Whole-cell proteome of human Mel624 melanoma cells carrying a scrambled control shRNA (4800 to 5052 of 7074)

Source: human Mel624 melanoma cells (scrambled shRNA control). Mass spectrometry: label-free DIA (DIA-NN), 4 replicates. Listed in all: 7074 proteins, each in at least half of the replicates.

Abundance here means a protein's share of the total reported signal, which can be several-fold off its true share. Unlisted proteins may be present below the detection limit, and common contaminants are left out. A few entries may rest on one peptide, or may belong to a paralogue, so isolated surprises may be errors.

symbol	description	amount (ppm)
LPCAT3	Lysophospholipid acyltransferase 5	8.9
MYO6	Unconventional myosin-VI	8.8
BRD9	Bromodomain-containing protein 9	8.8
OPLAH	5-oxoprolinase	8.8
AP3M1	AP-3 complex subunit mu-1	8.8
TGS1	Trimethylguanosine synthase	8.8
PCLAF	PCNA-associated factor	8.8
ATM	Serine-protein kinase ATM	8.8
HASPIN	Serine/threonine-protein kinase haspin	8.8
STRN4	Striatin-4	8.8
SDC3	Syndecan-3	8.8
MIGA1	Mitoguardin 1	8.8
MAFK	Transcription factor MafK	8.8
RNGTT	mRNA-capping enzyme	8.8
SNX11	Sorting nexin-11	8.8
OXCT1	Succinyl-CoA:3-ketoacid coenzyme A transferase 1, mitochondrial	8.8
ASPSCR1	Tether containing UBX domain for GLUT4	8.8
SLC18B1	MFS-type transporter SLC18B1	8.8
COMMD6	COMM domain-containing protein 6	8.8
MRPL32	Large ribosomal subunit protein bL32m	8.7
FER	Tyrosine-protein kinase Fer	8.7
CAST	Calpastatin	8.7
NR2F6	Nuclear receptor subfamily 2 group F member 6	8.7
KIF1C/KIF1B	Kinesin-like protein KIF1C	8.7
MNT	Max-binding protein MNT	8.7
SLC9A1	Sodium/hydrogen exchanger 1	8.7
ARHGAP31	Rho GTPase-activating protein 31	8.7
TTC17	Tetratricopeptide repeat protein 17	8.7
CDC42BPB	Serine/threonine-protein kinase MRCK beta	8.7
OSBPL11	Oxysterol-binding protein-related protein 11	8.7
MYADM	Myeloid-associated differentiation marker	8.7
POLR3E	DNA-directed RNA polymerase III subunit RPC5	8.7
CREB5	Cyclic AMP-responsive element-binding protein 5	8.7
ALAS1	5-aminolevulinate synthase, non-specific, mitochondrial	8.7
NCAPG2	Condensin-2 complex subunit G2	8.7
GABARAPL2	Gamma-aminobutyric acid receptor-associated protein-like 2	8.6
WASH6P	WAS protein family homolog 6	8.6
CEP97	Centrosomal protein of 97 kDa	8.6
REV3L	DNA polymerase zeta catalytic subunit	8.6
PHF2	Lysine-specific demethylase PHF2	8.6
ZNF546	Zinc finger protein 546	8.6
SMG9	Nonsense-mediated mRNA decay factor SMG9	8.6
DCTN4	Dynactin subunit 4	8.6
NFKBIB	NF-kappa-B inhibitor beta	8.6
SLC39A10	Zinc transporter ZIP10	8.6
PIH1D1	PIH1 domain-containing protein 1	8.6
CLMN	Calmin	8.6
GGA2	ADP-ribosylation factor-binding protein GGA2	8.6
ITGA1	Integrin alpha-1	8.6
TBCD	Tubulin-specific chaperone D	8.6
USP24	Ubiquitin carboxyl-terminal hydrolase 24	8.6
AGA	N(4)-(beta-N-acetylglucosaminyl)-L-asparaginase	8.6
DNAJC14	DnaJ homolog subfamily C member 14	8.5
SH3KBP1	SH3 domain-containing kinase-binding protein 1	8.5
USP20	Ubiquitin carboxyl-terminal hydrolase 20	8.5
RAB2B	Ras-related protein Rab-2B	8.5
COMMD9	COMM domain-containing protein 9	8.5
MAPK14	Mitogen-activated protein kinase 14	8.5
NKAPD1	Uncharacterized protein NKAPD1	8.5
SPATA20	Spermatogenesis-associated protein 20	8.5
ZBTB40	Zinc finger and BTB domain-containing protein 40	8.5
IFT27	Intraflagellar transport protein 27 homolog	8.5
TMEM59	Transmembrane protein 59	8.5
DSN1	Kinetochore-associated protein DSN1 homolog	8.5
PSMG3	Proteasome assembly chaperone 3	8.5
CABLES1	CDK5 and ABL1 enzyme substrate 1	8.4
PYCR3	Pyrroline-5-carboxylate reductase 3	8.4
NRM	Nurim	8.4
MIA	Melanoma-derived growth regulatory protein	8.4
RPS6KA1	Ribosomal protein S6 kinase alpha-1	8.4
BNC2	Zinc finger protein basonuclin-2	8.4
PCBD2	Pterin-4-alpha-carbinolamine dehydratase 2	8.4
TMEM143	Transmembrane protein 143	8.4
MAN2A2	Alpha-mannosidase 2x	8.4
THAP11	THAP domain-containing protein 11	8.4
ORMDL3/ORMDL1	ORM1-like protein 3	8.4
RPUSD4	Pseudouridylate synthase RPUSD4, mitochondrial	8.4
PDCD7	Programmed cell death protein 7	8.4
LMO7	LIM domain only protein 7	8.4
SPRY1	Protein sprouty homolog 1	8.4
TXNDC11	Thioredoxin domain-containing protein 11	8.4
MT-ATP6	ATP synthase F(0) complex subunit a	8.3
NAA20	N-alpha-acetyltransferase 20	8.3
HSDL1	Inactive hydroxysteroid dehydrogenase-like protein 1	8.3
COQ4	Ubiquinone biosynthesis protein COQ4 homolog, mitochondrial	8.3
DDX20	Probable ATP-dependent RNA helicase DDX20	8.3
GTPBP2	GTP-binding protein 2	8.3
AP1AR	AP-1 complex-associated regulatory protein	8.3
UNC119B	Protein unc-119 homolog B	8.3
ATP11C	Phospholipid-transporting ATPase IG	8.3
GTF2H2/GTF2H2C	General transcription factor IIH subunit 2	8.3
FOSL1	Fos-related antigen 1	8.3
PFKFB2/PFKFB3/PFKFB4	6-phosphofructo-2-kinase/fructose-2,6-bisphosphatase 2	8.3
NHLRC3	NHL repeat-containing protein 3	8.3
SAC3D1	SAC3 domain-containing protein 1	8.3
PPP1R12C	Protein phosphatase 1 regulatory subunit 12C	8.3
PHF20L1	PHD finger protein 20-like protein 1	8.3
TSC22D4	TSC22 domain family protein 4	8.3
POLR3K	DNA-directed RNA polymerase III subunit RPC10	8.3
TPCN1	Two pore channel protein 1	8.3
NEK9	Serine/threonine-protein kinase Nek9	8.3
CTTNBP2NL	CTTNBP2 N-terminal-like protein	8.3
NR2C1	Nuclear receptor subfamily 2 group C member 1	8.3
CXXC5	CXXC-type zinc finger protein 5	8.3
FAM133B	Protein FAM133B	8.3
USP54	Ubiquitin carboxyl-terminal hydrolase 54	8.3
EEF2K	Eukaryotic elongation factor 2 kinase	8.3
GBA2	Non-lysosomal glucosylceramidase	8.2
LRIF1	Ligand-dependent nuclear receptor-interacting factor 1	8.2
OSTF1	Osteoclast-stimulating factor 1	8.2
NUF2	Kinetochore protein Nuf2	8.2
MTMR2	Phosphatidylinositol-3,5-bisphosphate 3-phosphatase MTMR2	8.2
INO80C	INO80 complex subunit C	8.2
MTF2	Metal-response element-binding transcription factor 2	8.2
CELSR2	Cadherin EGF LAG seven-pass G-type receptor 2	8.2
PFKFB4	6-phosphofructo-2-kinase/fructose-2,6-bisphosphatase 4	8.2
SNX25	Sorting nexin-25	8.2
HECTD3	E3 ubiquitin-protein ligase HECTD3	8.2
LPXN	Leupaxin	8.2
HLA-F	HLA class I histocompatibility antigen, alpha chain F	8.2
GEM	GTP-binding protein GEM	8.2
CLASRP	CLK4-associating serine/arginine rich protein	8.2
CCDC25	Coiled-coil domain-containing protein 25	8.2
SLC24A3	Sodium/potassium/calcium exchanger 3	8.2
CERCAM	Inactive glycosyltransferase 25 family member 3	8.2
ARHGEF7	Rho guanine nucleotide exchange factor 7	8.1
ZNF629	Zinc finger protein 629	8.1
ORC5	Origin recognition complex subunit 5	8.1
PLEKHA2	Pleckstrin homology domain-containing family A member 2	8.1
HACD1	Very-long-chain (3R)-3-hydroxyacyl-CoA dehydratase 1	8.1
DLGAP4	Disks large-associated protein 4	8.1
PRPF18	Pre-mRNA-splicing factor 18	8.1
UQCC4	Ubiquinol-cytochrome c reductase complex assembly factor 4	8.1
DNAAF10	Dynein axonemal assembly factor 10	8.1
INPP5F	Phosphatidylinositide phosphatase SAC2	8.1
TRIM63	E3 ubiquitin-protein ligase TRIM63	8.1
GEMIN5	Gem-associated protein 5	8.1
ADIPOR1	Adiponectin receptor protein 1	8.1
PRR5	Proline-rich protein 5	8.1
POLR3C	DNA-directed RNA polymerase III subunit RPC3	8.1
EXOC3	Exocyst complex component 3	8.1
GBF1	Golgi-specific brefeldin A-resistance guanine nucleotide exchange factor 1	8
LZIC	Protein LZIC	8
SP2	Transcription factor Sp2	8
BRK1	Protein BRICK1	8
SPCS1	Signal peptidase complex subunit 1	8
MCEE	Methylmalonyl-CoA epimerase, mitochondrial	8
UBE2H	Ubiquitin-conjugating enzyme E2 H	8
CASKIN2/LSM7	Caskin-2	8
TRAM1	Translocating chain-associated membrane protein 1	8
ERCC5	DNA excision repair protein ERCC-5	8
THADA	tRNA (32-2'-O)-methyltransferase regulator THADA	8
ACTR10	Actin-related protein 10	8
RMDN2	Regulator of microtubule dynamics protein 2	8
WDR48	WD repeat-containing protein 48	8
CBS	Cystathionine beta-synthase	8
SNX30	Sorting nexin-30	8
PCDH1	Protocadherin-1	8
GALK2	N-acetylgalactosamine kinase	8
BAD	Bcl2-associated agonist of cell death	8
SLC20A2	Sodium-dependent phosphate transporter 2	8
TOP3B/TOP3A	DNA topoisomerase 3-beta-1	7.9
SNRNP35	U11/U12 small nuclear ribonucleoprotein 35 kDa protein	7.9
CLIP2	CAP-Gly domain-containing linker protein 2	7.9
ATG2A	Autophagy-related protein 2 homolog A	7.9
BORCS6	BLOC-1-related complex subunit 6	7.9
SUPT20H	Transcription factor SPT20 homolog	7.9
CTH	Cystathionine gamma-lyase	7.9
LEF1	Lymphoid enhancer-binding factor 1	7.9
TMEM263	Transmembrane protein 263	7.9
EP300	Histone acetyltransferase p300	7.9
ZC3H12C	Probable ribonuclease ZC3H12C	7.9
MAD1L1	Mitotic spindle assembly checkpoint protein MAD1	7.9
FLAD1	FAD synthase	7.8
DHRS1	Dehydrogenase/reductase SDR family member 1	7.8
RIC8A	Chaperone Ric-8A	7.8
WASF2	Actin-binding protein WASF2	7.8
TSC22D2	TSC22 domain family protein 2	7.8
MT2A/MT1G/MT1X	Metallothionein-2	7.8
SLC12A9	Solute carrier family 12 member 9	7.8
SMG8	Nonsense-mediated mRNA decay factor SMG8	7.8
ATP7A	Copper-transporting ATPase 1	7.8
HIRIP3	HIRA-interacting protein 3	7.8
MLST8	Target of rapamycin complex subunit LST8	7.8
HOMER1	Homer protein homolog 1	7.8
CHSY1	Chondroitin sulfate synthase 1	7.8
SLC25A30	Kidney mitochondrial carrier protein 1	7.8
LTV1	Protein LTV1 homolog	7.8
C5orf22	UPF0489 protein C5orf22	7.8
GPN1	GPN-loop GTPase 1	7.8
IFITM3	Interferon-induced transmembrane protein 3	7.7
BABAM2	BRISC and BRCA1-A complex member 2	7.7
UPF3B	Regulator of nonsense transcripts 3B	7.7
MEX3A/MEX3C	RNA-binding protein MEX3A	7.7
CTDNEP1	CTD nuclear envelope phosphatase 1	7.7
CYB561D2	Transmembrane reductase CYB561D2	7.7
METTL14	N(6)-adenosine-methyltransferase non-catalytic subunit METTL14	7.7
SLC23A2	Solute carrier family 23 member 2	7.7
ARSL	Arylsulfatase L	7.7
POM121	Nuclear envelope pore membrane protein POM 121	7.7
LIG1	DNA ligase 1	7.7
TLE3	Transducin-like enhancer protein 3	7.7
TAOK3	Serine/threonine-protein kinase TAO3	7.7
PRELID3B	PRELI domain containing protein 3B	7.7
DNAJB2	DnaJ homolog subfamily B member 2	7.7
NUBP2	Cytosolic Fe-S cluster assembly factor NUBP2	7.7
PALS1	Protein PALS1	7.7
SPTY2D1	Protein SPT2 homolog	7.7
MICU2	Calcium uptake protein 2, mitochondrial	7.7
HMBOX1	Homeobox-containing protein 1	7.7
ACP6	Lysophosphatidic acid phosphatase type 6	7.7
PTGES	Prostaglandin E synthase	7.7
TCF7L2/LEF1	Transcription factor 7-like 2	7.7
SV2A	Synaptic vesicle glycoprotein 2A	7.6
EPHX1	Epoxide hydrolase 1	7.6
PAPSS1	Bifunctional 3'-phosphoadenosine 5'-phosphosulfate synthase 1	7.6
REPIN1	DNA-binding protein REPIN1	7.6
YEATS4	YEATS domain-containing protein 4	7.6
FUCA2	Plasma alpha-L-fucosidase	7.6
TSPAN14	Tetraspanin-14	7.6
FOXJ3	Forkhead box protein J3	7.6
PLTP	Phospholipid transfer protein	7.6
GMDS	GDP-mannose 4,6 dehydratase	7.6
IBTK	Inhibitor of Bruton tyrosine kinase	7.6
PXN	Paxillin	7.6
SLC2A13	Proton myo-inositol cotransporter	7.6
SENP1	Sentrin-specific protease 1	7.6
ISCA1	Iron-sulfur cluster assembly 1 homolog, mitochondrial	7.6
C6orf89	Bombesin receptor-activated protein C6orf89	7.6
SETMAR	Histone-lysine N-methyltransferase SETMAR	7.6
PRDM10	PR domain zinc finger protein 10	7.6
SMAP1	Stromal membrane-associated protein 1	7.6
TOR1B	Torsin-1B	7.6
POLE4	DNA polymerase epsilon subunit 4	7.6
AURKA	Aurora kinase A	7.5
PRR27	Proline-rich protein 27	7.5
GSDMD	Gasdermin-D	7.5
CLCN6	H(+)/Cl(-) exchange transporter 6	7.5
MED13	Mediator of RNA polymerase II transcription subunit 13	7.5
CERT1	Ceramide transfer protein	7.5
KCTD15	BTB/POZ domain-containing protein KCTD15	7.5
ARK2N	Protein ARK2N	7.5
ENG	Endoglin	7.5
COG1	Conserved oligomeric Golgi complex subunit 1	7.5
ERF	ETS domain-containing transcription factor ERF	7.5
OCA2	P protein	7.5
SHPRH	E3 ubiquitin-protein ligase SHPRH	7.5
SLC30A7	Zinc transporter 7	7.5
MTRES1	Mitochondrial transcription rescue factor 1	7.5
APIP	Methylthioribulose-1-phosphate dehydratase	7.5
OSBPL3	Oxysterol-binding protein-related protein 3	7.5
BMP2K	BMP-2-inducible protein kinase	7.5
MCTP2	Multiple C2 and transmembrane domain-containing protein 2	7.5